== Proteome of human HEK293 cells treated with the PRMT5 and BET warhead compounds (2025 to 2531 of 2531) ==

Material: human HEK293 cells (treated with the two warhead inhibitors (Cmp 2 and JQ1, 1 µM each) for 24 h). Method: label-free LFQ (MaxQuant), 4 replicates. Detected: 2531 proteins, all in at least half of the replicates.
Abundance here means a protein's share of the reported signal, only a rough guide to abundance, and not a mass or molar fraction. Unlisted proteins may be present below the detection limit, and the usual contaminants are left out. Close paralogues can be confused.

gene	protein	abundance (ppm)
MRPS27	Small ribosomal subunit protein mS27	33
NACC1	Nucleus accumbens-associated protein 1	33
EXOC4	Exocyst complex component 4	33
PPIL3	Peptidyl-prolyl cis-trans isomerase-like 3	33
COX15	Heme A synthase COX15	33
RBM15	RNA-binding protein 15	33
MRPL14	Large ribosomal subunit protein uL14m	33
ORC4	Origin recognition complex subunit 4	33
TMEM65	Transmembrane protein 65	33
DDX10	Probable ATP-dependent RNA helicase DDX10	33
SCYL1	N-terminal kinase-like protein	33
RP2	Protein XRP2	33
CTR9	RNA polymerase-associated protein CTR9 homolog	33
RNF40	E3 ubiquitin-protein ligase BRE1B	33
DDX41	Probable ATP-dependent RNA helicase DDX41	33
WDR6	tRNA (34-2'-O)-methyltransferase regulator WDR6	33
PTBP3	Polypyrimidine tract-binding protein 3	33
HELLS	Lymphoid-specific helicase	33
UQCRFS1/UQCRFS1P1	Cytochrome b-c1 complex subunit Rieske, mitochondrial	33
FAM3C	Protein FAM3C	33
IRF3	Interferon regulatory factor 3	32
NUDCD1	NudC domain-containing protein 1	32
KRR1	KRR1 small subunit processome component homolog	32
ECI2	Enoyl-CoA delta isomerase 2	32
PRKRA	Interferon-inducible double-stranded RNA-dependent protein kinase activator A	32
UBXN1	UBX domain-containing protein 1	32
NCOA5	Nuclear receptor coactivator 5	32
SUMF2	Inactive C-alpha-formylglycine-generating enzyme 2	32
SMARCC1	SWI/SNF complex subunit SMARCC1	32
CNOT9	CCR4-NOT transcription complex subunit 9	32
SRA1	Steroid receptor RNA activator 1	32
ZW10	Centromere/kinetochore protein zw10 homolog	32
GRN	Progranulin	32
ADNP	Activity-dependent neuroprotector homeobox protein	32
NCAPD3	Condensin-2 complex subunit D3	32
NDUFA12	NADH dehydrogenase [ubiquinone] 1 alpha subcomplex subunit 12	32
RRP1B	Ribosomal RNA processing protein 1 homolog B	32
PAPOLA	Poly(A) polymerase alpha	32
TELO2	Telomere length regulation protein TEL2 homolog	31
ISOC2	Isochorismatase domain-containing protein 2	31
LRBA	Lipopolysaccharide-responsive and beige-like anchor protein	31
SPOUT1	28S rRNA (uridine-N(3))-methyltransferase	31
ERGIC1	Endoplasmic reticulum-Golgi intermediate compartment protein 1	31
OCIAD1	OCIA domain-containing protein 1	31
SPEN	Msx2-interacting protein	31
TRIM33	E3 ubiquitin-protein ligase TRIM33	31
PUM3	Pumilio homolog 3	31
HNRNPLL	Heterogeneous nuclear ribonucleoprotein L-like	31
WDR11	WD repeat-containing protein 11	31
HIBCH	3-hydroxyisobutyryl-CoA hydrolase, mitochondrial	31
ARL2	ADP-ribosylation factor-like protein 2	31
PYGL	Glycogen phosphorylase, liver form	31
XAB2	Pre-mRNA-splicing factor SYF1	31
ROCK2	Rho-associated protein kinase 2	31
OGA	Protein O-GlcNAcase	31
NUCB2	Nucleobindin-2	30
CLASP1	CLIP-associating protein 1	30
GTF3C1	General transcription factor 3C polypeptide 1	30
IGF2BP2	Insulin-like growth factor 2 mRNA-binding protein 2	30
SCAMP1	Secretory carrier-associated membrane protein 1	30
NIBAN2	Protein Niban 2	30
RNF14	E3 ubiquitin-protein ligase RNF14	30
MPST	3-mercaptopyruvate sulfurtransferase	30
NUBP2	Cytosolic Fe-S cluster assembly factor NUBP2	30
PPM1B	Protein phosphatase 1B	30
DYNLT1	Dynein light chain Tctex-type 1	30
MTA1	Metastasis-associated protein MTA1	30
NUP153	Nuclear pore complex protein Nup153	30
ZC3H14	Zinc finger CCCH domain-containing protein 14	30
TSG101	Tumor susceptibility gene 101 protein	30
CHUK	Inhibitor of nuclear factor kappa-B kinase subunit alpha	30
UFC1	Ubiquitin-fold modifier-conjugating enzyme 1	30
EXOC2	Exocyst complex component 2	30
LEMD3	Inner nuclear membrane protein Man1	30
EXOC5	Exocyst complex component 5	30
MTA3	Metastasis-associated protein MTA3	30
AIDA	Axin interactor, dorsalization-associated protein	30
CHP1	Calcineurin B homologous protein 1	30
DHX40	Probable ATP-dependent RNA helicase DHX40	30
RBPJ	Recombining binding protein suppressor of hairless	29
ANKHD1	Ankyrin repeat and KH domain-containing protein 1	29
UBQLN4	Ubiquilin-4	29
RTF1	RNA polymerase-associated protein RTF1 homolog	29
PRIM1	DNA primase small subunit	29
PPP1R12A	Protein phosphatase 1 regulatory subunit 12A	29
GABPA	GA-binding protein alpha chain	29
RMDN3	Regulator of microtubule dynamics protein 3	29
CD99	CD99 antigen	29
CKAP2	Cytoskeleton-associated protein 2	29
CAT	Catalase	29
GK/GK3	Glycerol kinase	29
STRN4	Striatin-4	29
GPD1L	Glycerol-3-phosphate dehydrogenase 1-like protein	29
NT5DC2	5'-nucleotidase domain-containing protein 2	29
POLR1A	DNA-directed RNA polymerase I subunit RPA1	29
KCTD12	BTB/POZ domain-containing protein KCTD12	29
PHIP	PH-interacting protein	29
ILK	Scaffold protein ILK	28
NOC4L	Nucleolar complex protein 4 homolog	28
CCZ1/CCZ1B	Vacuolar fusion protein CCZ1 homolog	28
HECTD3	E3 ubiquitin-protein ligase HECTD3	28
BIRC6	Dual E2 ubiquitin-conjugating enzyme/E3 ubiquitin-protein ligase BIRC6	28
POGZ	Pogo transposable element with ZNF domain	28
SHOC2	Leucine-rich repeat protein SHOC-2	28
UBE2Z	Ubiquitin-conjugating enzyme E2 Z	28
XPO4	Exportin-4	28
UBL4A	Ubiquitin-like protein 4A	28
QTRT1	Queuine tRNA-ribosyltransferase catalytic subunit 1	28
HEATR3	HEAT repeat-containing protein 3	28
LIN28B	Protein lin-28 homolog B	28
PPP3R1	Calcineurin subunit B type 1	28
GOLIM4	Golgi integral membrane protein 4	28
CDK9	Cyclin-dependent kinase 9	28
ERGIC3	Endoplasmic reticulum-Golgi intermediate compartment protein 3	28
WDFY1	WD repeat and FYVE domain-containing protein 1	28
ATXN2	Ataxin-2	28
EPS15L1	Epidermal growth factor receptor substrate 15-like 1	28
RRS1	Ribosome biogenesis regulatory protein homolog	27
SEC24A	Protein transport protein Sec24A	27
SART3	Spliceosome associated factor 3, U4/U6 recycling protein	27
WDR62	WD repeat-containing protein 62	27
NDUFAF3	NADH dehydrogenase [ubiquinone] 1 alpha subcomplex assembly factor 3	27
SNRPF	Small nuclear ribonucleoprotein F	27
LARS2	Leucine--tRNA ligase, mitochondrial	27
ESYT2	Extended synaptotagmin-2	27
TCAF1	TRPM8 channel-associated factor 1	27
MBOAT7	Membrane-bound acylglycerophosphatidylinositol O-acyltransferase MBOAT7	27
UTP6	U3 small nucleolar RNA-associated protein 6 homolog	27
MACF1	Microtubule-actin cross-linking factor 1, isoforms 1/2/3/4/5	27
OCRL	Inositol polyphosphate 5-phosphatase OCRL	27
PELO	Protein pelota homolog	27
OSGEP	tRNA N6-adenosine threonylcarbamoyltransferase	27
RCOR1	REST corepressor 1	27
GTF2F1	General transcription factor IIF subunit 1	26
UBE4A	Ubiquitin conjugation factor E4 A	26
ATP6V0A2	V-type proton ATPase 116 kDa subunit a 2	26
NDUFB4	NADH dehydrogenase [ubiquinone] 1 beta subcomplex subunit 4	26
NAGA	Alpha-N-acetylgalactosaminidase	26
PC	Pyruvate carboxylase, mitochondrial	26
MIEN1	Migration and invasion enhancer 1	26
TRRAP	Transformation/transcription domain-associated protein	26
JAGN1	Protein jagunal homolog 1	26
NUCB1	Nucleobindin-1	26
CDC23	Cell division cycle protein 23 homolog	26
MRPS34	Small ribosomal subunit protein mS34	26
GFM2	Ribosome-releasing factor 2, mitochondrial	26
GLMN	Glomulin	26
RRP7A	Ribosomal RNA-processing protein 7 homolog A	26
EXOC7	Exocyst complex component 7	26
KATNB1	Katanin p80 WD40 repeat-containing subunit B1	26
NOP10	H/ACA ribonucleoprotein complex subunit 3	26
ARAF	Serine/threonine-protein kinase A-Raf	26
DBR1	Lariat debranching enzyme	26
F11R	Junctional adhesion molecule A	26
YPEL5	Protein yippee-like 5	26
NUP35	Nucleoporin NUP35	26
MTDH	Protein LYRIC	25
ABCB10	ATP-binding cassette sub-family B member 10, mitochondrial	25
OSBPL9	Oxysterol-binding protein-related protein 9	25
PPIL4	Peptidyl-prolyl cis-trans isomerase-like 4	25
RFC2	Replication factor C subunit 2	25
NCDN	Neurochondrin	25
HSPA13	Heat shock 70 kDa protein 13	25
GIGYF2	GRB10-interacting GYF protein 2	25
PANK4	4'-phosphopantetheine phosphatase	25
PITPNA	Phosphatidylinositol transfer protein alpha isoform	25
RAB3GAP1	Rab3 GTPase-activating protein catalytic subunit	25
FAM91A1	Protein FAM91A1	25
ABR	Active breakpoint cluster region-related protein	25
PCNP	PEST proteolytic signal-containing nuclear protein	25
LTN1	E3 ubiquitin-protein ligase listerin	25
SPR	Sepiapterin reductase	25
RPTOR	Regulatory-associated protein of mTOR	25
EED	Polycomb protein EED	25
NMD3	60S ribosomal export protein NMD3	25
RBM17	Splicing factor 45	25
NF1	Neurofibromin	25
GPAA1	GPI-anchor transamidase component GPAA1	24
SRP19	Signal recognition particle 19 kDa protein	24
SAP18	Histone deacetylase complex subunit SAP18	24
RIF1	Telomere-associated protein RIF1	24
THUMPD3	tRNA (guanine(6)-N(2))-methyltransferase THUMP3	24
MPV17L2	Mpv17-like protein 2	24
CLPP	ATP-dependent Clp protease proteolytic subunit, mitochondrial	24
DHX36	ATP-dependent DNA/RNA helicase DHX36	24
MTMR6	Phosphatidylinositol-3,5-bisphosphate 3-phosphatase MTMR6	24
PPP2R1B	Serine/threonine-protein phosphatase 2A 65 kDa regulatory subunit A beta isoform	24
SMARCA1	SWI/SNF-related matrix-associated actin-dependent regulator of chromatin subfamily A member 1	24
DCAF13	DDB1- and CUL4-associated factor 13	24
SH3GLB2	Endophilin-B2	24
ZFYVE16	Zinc finger FYVE domain-containing protein 16	24
ILVBL	2-hydroxyacyl-CoA lyase 2	24
LNPK	Endoplasmic reticulum junction formation protein lunapark	24
POLD2	DNA polymerase delta subunit 2	24
HMOX1	Heme oxygenase 1	24
PRRC2A	Protein PRRC2A	24
DPY30	Protein dpy-30 homolog	23
EMC10	ER membrane protein complex subunit 10	23
PGM2L1	Glucose 1,6-bisphosphate synthase	23
ZNF428	Zinc finger protein 428	23
ARL6IP5	PRA1 family protein 3	23
POP1	Ribonucleases P/MRP protein subunit POP1	23
GNA13	Guanine nucleotide-binding protein subunit alpha-13	23
CTPS2	CTP synthase 2	23
RAB23	Ras-related protein Rab-23	23
PPP1R10	Serine/threonine-protein phosphatase 1 regulatory subunit 10	23
NUDCD2	NudC domain-containing protein 2	23
GUK1	Guanylate kinase	23
MRPL20	Large ribosomal subunit protein bL20m	23
PIK3C3	Phosphatidylinositol 3-kinase catalytic subunit type 3	22
ARMCX3	Armadillo repeat-containing X-linked protein 3	22
SPAG5	Sperm-associated antigen 5	22
STAM	Signal transducing adapter molecule 1	22
INTS7	Integrator complex subunit 7	22
RRAGA/RRAGB	Ras-related GTP-binding protein A	22
ADPRS	ADP-ribosylhydrolase ARH3	22
Nipbl	Nipped-B-like protein	22
ENOPH1	Enolase-phosphatase E1	22
LEMD2	LEM domain-containing protein 2	22
TRAF2	TNF receptor-associated factor 2	22
MAP2K3	Dual specificity mitogen-activated protein kinase kinase 3	22
LCLAT1	Lysocardiolipin acyltransferase 1	22
CCDC6	Coiled-coil domain-containing protein 6	22
TMEM30A	Cell cycle control protein 50A	22
COIL	Coilin	22
VPS51	Vacuolar protein sorting-associated protein 51 homolog	22
SBF1	Myotubularin-related protein 5	22
SNX17	Sorting nexin-17	22
ELP3	Elongator complex protein 3	22
NEDD8	Ubiquitin-like protein NEDD8	22
TTF2	Transcription termination factor 2	22
LAMTOR2	Ragulator complex protein LAMTOR2	22
ACAD9	Complex I assembly factor ACAD9, mitochondrial	22
ZC3H15	Zinc finger CCCH domain-containing protein 15	21
PTGR3	Prostaglandin reductase 3	21
ATRN	Attractin	21
ACOX1	Peroxisomal acyl-coenzyme A oxidase 1	21
CTSZ	Cathepsin Z	21
GOLGA2	Golgin subfamily A member 2	21
LYAR	Cell growth-regulating nucleolar protein	21
HINT3	Adenosine 5'-monophosphoramidase HINT3	21
RAB8A	Ras-related protein Rab-8A	21
PLEC	Plectin	21
DNAJC9	DnaJ homolog subfamily C member 9	21
RADX	RPA-related protein RADX	21
UBLCP1	Ubiquitin-like domain-containing CTD phosphatase 1	21
LMAN2L	VIP36-like protein	21
UQCC1	Ubiquinol-cytochrome c reductase complex assembly factor 1	21
MYEF2	Myelin expression factor 2	21
STRN3	Striatin-3	21
OSBPL11	Oxysterol-binding protein-related protein 11	21
WDHD1	WD repeat and HMG-box DNA-binding protein 1	21
NUDCD3	NudC domain-containing protein 3	21
ACOT8	Acyl-coenzyme A thioesterase 8	21
OSBPL8	Oxysterol-binding protein-related protein 8	21
CMSS1	Protein CMSS1	21
SSU72	RNA polymerase II subunit A C-terminal domain phosphatase SSU72	21
ORC3	Origin recognition complex subunit 3	21
URB2	Unhealthy ribosome biogenesis protein 2 homolog	20
CLN5	Bis(monoacylglycero)phosphate synthase CLN5	20
TRIM26	Tripartite motif-containing protein 26	20
UBE3C	Ubiquitin-protein ligase E3C	20
MPC2	Mitochondrial pyruvate carrier 2	20
CERT1	Ceramide transfer protein	20
HLCS	Biotin--protein ligase	20
FKBP10	Peptidyl-prolyl cis-trans isomerase FKBP10	20
FUCA1	Tissue alpha-L-fucosidase	20
TPMT	Thiopurine S-methyltransferase	19
PEX14	Peroxisomal membrane protein PEX14	19
PDCD2	Programmed cell death protein 2	19
SUPV3L1	ATP-dependent RNA helicase SUPV3L1, mitochondrial	19
C5orf22	UPF0489 protein C5orf22	19
TM9SF4	Transmembrane 9 superfamily member 4	19
MTOR	Serine/threonine-protein kinase mTOR	19
AAGAB	Alpha- and gamma-adaptin-binding protein p34	19
PVR	Poliovirus receptor	19
OSBPL2	Oxysterol-binding protein-related protein 2	19
MALT1	Mucosa-associated lymphoid tissue lymphoma translocation protein 1	19
XPNPEP3	Xaa-Pro aminopeptidase 3	19
STRIP1/STRIP2	Striatin-interacting protein 1	19
WNK1	Serine/threonine-protein kinase WNK1	19
SUMO1/SUMO1P1	Small ubiquitin-related modifier 1	18
PRPF3	U4/U6 small nuclear ribonucleoprotein Prp3	18
FAHD2A/FAHD2B	Oxaloacetate tautomerase FAHD2A, mitochondrial	18
COX11	Cytochrome c oxidase assembly protein COX11, mitochondrial	18
SLC4A1AP	Kanadaptin	18
NELFCD	Negative elongation factor C/D	18
VPS33A	Vacuolar protein sorting-associated protein 33A	18
KNTC1	Kinetochore-associated protein 1	18
NUDT9	ADP-ribose pyrophosphatase, mitochondrial	18
GSTK1	Glutathione S-transferase kappa 1	18
ARFGAP1	ADP-ribosylation factor GTPase-activating protein 1	18
Atp6v1e1	V-type proton ATPase subunit E 1	18
GSKIP	GSK3B-interacting protein	18
VPS36	Vacuolar protein-sorting-associated protein 36	18
EXOC1	Exocyst complex component 1	18
ATG5	Autophagy protein 5	18
MRPS17	Small ribosomal subunit protein uS17m	18
HTRA2	Serine protease HTRA2, mitochondrial	18
COX6C	Cytochrome c oxidase subunit 6C	18
SAMD4B	Protein Smaug homolog 2	18
LAMC1	Laminin subunit gamma-1	18
NVL	Nuclear valosin-containing protein-like	18
PREB	Guanine nucleotide-exchange factor SEC12	18
PLIN3	Perilipin-3	18
GTF2B	Transcription initiation factor IIB	17
KIFBP	KIF-binding protein	17
PPP4R2	Serine/threonine-protein phosphatase 4 regulatory subunit 2	17
BRI3BP	BRI3-binding protein	17
NDRG1	Protein NDRG1	17
WASHC4	WASH complex subunit 4	17
POLR3B	DNA-directed RNA polymerase III subunit RPC2	17
CPSF2	Cleavage and polyadenylation specificity factor subunit 2	17
CDC16	Cell division cycle protein 16 homolog	17
ATP6V1H	V-type proton ATPase subunit H	17
YRDC	Threonylcarbamoyl-AMP synthase	17
PTDSS1	Phosphatidylserine synthase 1	17
VPS53	Vacuolar protein sorting-associated protein 53 homolog	17
ANLN	Anillin	17
RTL8C/RTL8A	Retrotransposon Gag-like protein 8C	16
PDXDC1	Pyridoxal-dependent decarboxylase domain-containing protein 1	16
MRPL2	Large ribosomal subunit protein uL2m	16
PIH1D1	PIH1 domain-containing protein 1	16
TTC4	Tetratricopeptide repeat protein 4	16
MSI2	RNA-binding protein Musashi homolog 2	16
RELCH	RAB11-binding protein RELCH	16
GGCX	Vitamin K-dependent gamma-carboxylase	16
REXO2	Oligoribonuclease, mitochondrial	16
GCFC2	Intron Large complex component GCFC2	16
SH3GLB1	Endophilin-B1	16
UBE2R2	Ubiquitin-conjugating enzyme E2 R2	16
DYNC1LI2	Cytoplasmic dynein 1 light intermediate chain 2	16
MED23	Mediator of RNA polymerase II transcription subunit 23	16
SDF2	Stromal cell-derived factor 2	16
BID	BH3-interacting domain death agonist	16
ABCF3	ATP-binding cassette sub-family F member 3	16
REPS1	RalBP1-associated Eps domain-containing protein 1	15
FBXW11	F-box/WD repeat-containing protein 11	15
PPIF	Peptidyl-prolyl cis-trans isomerase F, mitochondrial	15
RACGAP1	Rac GTPase-activating protein 1	15
INPP5K	Inositol polyphosphate 5-phosphatase K	15
BRAT1	Integrator complex assembly factor BRAT1	15
HMOX2	Heme oxygenase 2	15
LRWD1	Leucine-rich repeat and WD repeat-containing protein 1	15
MAK16	Protein MAK16 homolog	15
SNTB2	Beta-2-syntrophin	15
HTT	Huntingtin	15
GEMIN6	Gem-associated protein 6	15
MBD3	Methyl-CpG-binding domain protein 3	15
PTPN9	Tyrosine-protein phosphatase non-receptor type 9	15
RAD21	Double-strand-break repair protein rad21 homolog	15
KIF1A	Kinesin-like protein KIF1A	15
PLCG1	1-phosphatidylinositol 4,5-bisphosphate phosphodiesterase gamma-1	15
SCML2	Sex comb on midleg-like protein 2	15
ANAPC5	Anaphase-promoting complex subunit 5	15
CUL4A	Cullin-4A	15
FNTA	Protein farnesyltransferase/geranylgeranyltransferase type-1 subunit alpha	15
SMARCD1	SWI/SNF-related matrix-associated actin-dependent regulator of chromatin subfamily D member 1	15
LNPEP	Leucyl-cystinyl aminopeptidase	15
PMVK	Phosphomevalonate kinase	14
XRCC4	DNA repair protein XRCC4	14
PPP6R1	Serine/threonine-protein phosphatase 6 regulatory subunit 1	14
BCKDHB	2-oxoisovalerate dehydrogenase subunit beta, mitochondrial	14
LIG1	DNA ligase 1	14
CRNKL1	Crooked neck-like protein 1	14
GYS1	Glycogen [starch] synthase, muscle	14
PYM1	Partner of Y14 and mago	14
RIOK2	Serine/threonine-protein kinase RIO2	14
KCTD5	BTB/POZ domain-containing protein KCTD5	14
MAP3K7	Mitogen-activated protein kinase kinase kinase 7	14
NDC80	Kinetochore protein NDC80 homolog	14
PPP6R3	Serine/threonine-protein phosphatase 6 regulatory subunit 3	14
VPS16	Vacuolar protein sorting-associated protein 16 homolog	14
RPIA	Ribose-5-phosphate isomerase	13
SCYL2	SCY1-like protein 2	13
GCDH	Glutaryl-CoA dehydrogenase, mitochondrial	13
ARSA	Arylsulfatase A	13
MAPK14	Mitogen-activated protein kinase 14	13
DOHH	Deoxyhypusine hydroxylase	13
PRC1	Protein regulator of cytokinesis 1	13
GOLPH3	Golgi phosphoprotein 3	13
RANBP6	Ran-binding protein 6	13
CAMK1	Calcium/calmodulin-dependent protein kinase type 1	12
MAPRE3	Microtubule-associated protein RP/EB family member 3	12
SCRIB	Protein scribble homolog	12
MEMO1	Protein MEMO1	12
GMPR2	GMP reductase 2	12
PRMT3	Protein arginine N-methyltransferase 3	12
MON2	Protein MON2 homolog	12
PHAF1	Phagosome assembly factor 1	12
SDSL	Serine dehydratase-like	12
CDKN2AIP	CDKN2A-interacting protein	12
MED29	Mediator of RNA polymerase II transcription subunit 29	11
GLDC	Glycine dehydrogenase (decarboxylating), mitochondrial	11
TJP2	Tight junction protein 2	11
SHKBP1	SH3KBP1-binding protein 1	11
COG7	Conserved oligomeric Golgi complex subunit 7	11
CNOT10	CCR4-NOT transcription complex subunit 10	11
PANK3	Pantothenate kinase 3	11
TIMM17B	Mitochondrial import inner membrane translocase subunit Tim17-B	11
COPS7B	COP9 signalosome complex subunit 7b	11
NEDD4L	E3 ubiquitin-protein ligase NEDD4-like	11
ZNF598	E3 ubiquitin-protein ligase ZNF598	11
VPS50	Syndetin	11
MARK2	Serine/threonine-protein kinase MARK2	11
KIAA2013	Uncharacterized protein KIAA2013	11
NFYC	Nuclear transcription factor Y subunit gamma	11
MSMO1	Methylsterol monooxygenase 1	11
HERC5	E3 ISG15--protein ligase HERC5	11
NDUFAF7	Protein arginine methyltransferase NDUFAF7, mitochondrial	11
XRN1	5'-3' exoribonuclease 1	11
TBC1D24	TBC1 domain family member 24	11
EPB41	Protein 4.1	11
NCAPG2	Condensin-2 complex subunit G2	11
FAM210A	Protein FAM210A	11
RNF20	E3 ubiquitin-protein ligase BRE1A	10
METTL13	eEF1A lysine and N-terminal methyltransferase	10
SNX18	Sorting nexin-18	10
UBAP2	Ubiquitin-associated protein 2	10
SLC27A4	Long-chain fatty acid transport protein 4	10
EIF1/EIF1B	Eukaryotic translation initiation factor 1	10
BRAP	BRCA1-associated protein	9.9
HMGCL	Hydroxymethylglutaryl-CoA lyase, mitochondrial	9.7
RHOG	Rho-related GTP-binding protein RhoG	9.7
SELENOO	Protein adenylyltransferase SelO, mitochondrial	9.6
SPRYD7	SPRY domain-containing protein 7	9.6
UBR2	E3 ubiquitin-protein ligase UBR2	9.5
BABAM2	BRISC and BRCA1-A complex member 2	9.5
INA	Alpha-internexin	9.3
TBL1XR1	F-box-like/WD repeat-containing protein TBL1XR1	9.3
BCS1L	Mitochondrial chaperone BCS1	9.2
TRIM24	Transcription intermediary factor 1-alpha	9.2
TNPO2	Transportin-2	9.2
FAM114A2	Protein FAM114A2	9.2
DPH2	2-(3-amino-3-carboxypropyl)histidine synthase subunit 2	9.1
PRRC1	Protein PRRC1	9.1
APPL1	DCC-interacting protein 13-alpha	9
KDM3B	Lysine-specific demethylase 3B	9
WDR7	WD repeat-containing protein 7	9
TKFC	Triokinase/FMN cyclase	8.8
SBNO1	Protein strawberry notch homolog 1	8.7
DOCK7	Dedicator of cytokinesis protein 7	8.5
SERPINB9	Serpin B9	8.5
APOL2	Apolipoprotein L2	8.4
TIA1	Cytotoxic granule associated RNA binding protein TIA1	8.4
MTPAP	Poly(A) RNA polymerase, mitochondrial	8.4
SAAL1	Protein SAAL1	8.4
ATAD2	ATPase family AAA domain-containing protein 2	8.2
CRYZL1	Quinone oxidoreductase-like protein 1	8.2
NADK2	NAD kinase 2, mitochondrial	8.2
RBM34	RNA-binding protein 34	8.1
PIP5K1A	Phosphatidylinositol 4-phosphate 5-kinase type-1 alpha	8
PRKD2	Serine/threonine-protein kinase D2	8
VAC14	Protein VAC14 homolog	7.9
WDR48	WD repeat-containing protein 48	7.9
MFN2	Mitofusin-2	7.7
UTRN	Utrophin	7.7
STK38	Serine/threonine-protein kinase 38	7.6
GALNT7	N-acetylgalactosaminyltransferase 7	7.6
DIDO1	Death-inducer obliterator 1	7.5
SCCPDH	Saccharopine dehydrogenase-like oxidoreductase	7.4
GNB1L	Guanine nucleotide-binding protein subunit beta-like protein 1	7.2
TRIM32	E3 ubiquitin-protein ligase TRIM32	7.2
ASPSCR1	Tether containing UBX domain for GLUT4	7.1
DPH1	2-(3-amino-3-carboxypropyl)histidine synthase subunit 1	7
DHX8	ATP-dependent RNA helicase DHX8	7
MSH3	DNA mismatch repair protein Msh3	7
RCC1L	RCC1-like G exchanging factor-like protein	6.8
TGOLN2	Trans-Golgi network integral membrane protein 2	6.7
KDM6A/UTY	Lysine-specific demethylase 6A	6.7
TRMT6	tRNA (adenine(58)-N(1))-methyltransferase non-catalytic subunit TRM6	6.7
ANAPC4	Anaphase-promoting complex subunit 4	6.7
CAPN7	Calpain-7	6.6
MRPS35	Small ribosomal subunit protein mS35	6.4
MED16	Mediator of RNA polymerase II transcription subunit 16	6.3
SELENOI	Ethanolaminephosphotransferase 1	6.3
MEX3B/MEX3C/MEX3A/…	RNA-binding protein MEX3B	6.2
SMPD4	Sphingomyelin phosphodiesterase 4	6.2
ACTR6	Actin-related protein 6	6.2
NEFL	Neurofilament light polypeptide	6
TIMM22	Mitochondrial import inner membrane translocase subunit Tim22	6
WASHC5	WASH complex subunit 5	5.9
PDK3	[Pyruvate dehydrogenase (acetyl-transferring)] kinase isozyme 3, mitochondrial	5.8
NT5C3B	7-methylguanosine phosphate-specific 5'-nucleotidase	5.8
RAB5A	Ras-related protein Rab-5A	5.7
WDR33	pre-mRNA 3' end processing protein WDR33	5.7
PIP4K2C	Phosphatidylinositol 5-phosphate 4-kinase type-2 gamma	5.6
THADA	tRNA (32-2'-O)-methyltransferase regulator THADA	5.6
ARFGEF1/ARFGEF2	Brefeldin A-inhibited guanine nucleotide-exchange protein 1	5.5
UBR5	E3 ubiquitin-protein ligase UBR5	5.3
PIP4P1	Type 1 phosphatidylinositol 4,5-bisphosphate 4-phosphatase	5.1
PPFIA1	Liprin-alpha-1	5
GADD45GIP1	Large ribosomal subunit protein mL64	4.9
MYO5A	Unconventional myosin-Va	4.7
FHIP2A	FHF complex subunit HOOK interacting protein 2A	4.5
IRF2BP1	Interferon regulatory factor 2-binding protein 1	4.3
NUP58	Nucleoporin p58/p45	4.1
CREBBP	CREB-binding protein	3.9
WDR47	WD repeat-containing protein 47	3.8
HAUS4	HAUS augmin-like complex subunit 4	3.8
VPS28	Vacuolar protein sorting-associated protein 28 homolog	3.8
COQ8B	Atypical kinase COQ8B, mitochondrial	3.7
DICER1	Endoribonuclease Dicer	3.5
RXRB/RXRA/RXRG	Retinoic acid receptor RXR-beta	3.5
DCK	Deoxycytidine kinase	3.4
VPS26C	Vacuolar protein sorting-associated protein 26C	3.4
SEC24B	Protein transport protein Sec24B	3